5578796 (Cytochrome b-c1 complex subunit Rieske, mitochondrial), Aedes aegypti [Q17EQ1]

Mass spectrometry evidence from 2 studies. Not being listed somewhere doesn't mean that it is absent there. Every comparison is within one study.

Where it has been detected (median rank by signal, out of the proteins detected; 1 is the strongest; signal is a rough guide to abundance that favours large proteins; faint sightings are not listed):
testis (Aedes aegypti with Wolbachia pipientis) [rank 530 of 2400 (1 study)]
Aag-2 cells (Aedes aegypti with Chikungunya virus) [rank 560 of 1300 (1 study)]
Aag-2 cells [rank 630 of 1400 (1 study)]

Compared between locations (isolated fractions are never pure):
early embryo vs testis, in Aedes aegypti: 6.1x lower (n=3)